# Phototropic-responsive NPH3 family protein NPY5 (NPY5) in Arabidopsis thaliana

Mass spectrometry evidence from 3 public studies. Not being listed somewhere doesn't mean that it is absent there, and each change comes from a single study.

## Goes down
nitrogen starvation vs control with nitrogen, in atg7 knockout, in Arabidopsis thaliana plants: 2.9× (n=4)

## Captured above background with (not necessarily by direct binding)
RSB-TurboID pull-down vs YFP-TurboID control, in streptavidin pull-downs from biotin-treated Arabidopsis thaliana seedlings expressing TurboID fusions: 3.1× (n=3)
NRL5-miniTurbo pull-down vs promoter-only YFP-miniTurbo, both on control plates, in miniTurbo proximity-labelling pull-downs from Arabidopsis thaliana seedlings: 120× (n=6)
NRL5-miniTurbo pull-down vs promoter-only YFP-miniTurbo, both under low water potential, in miniTurbo proximity-labelling pull-downs from Arabidopsis thaliana seedlings: 97× (n=4)
NRL5 P335L-miniTurbo pull-down vs promoter-only YFP-miniTurbo, both on control plates, in miniTurbo proximity-labelling pull-downs from Arabidopsis thaliana seedlings: 100× (n=6)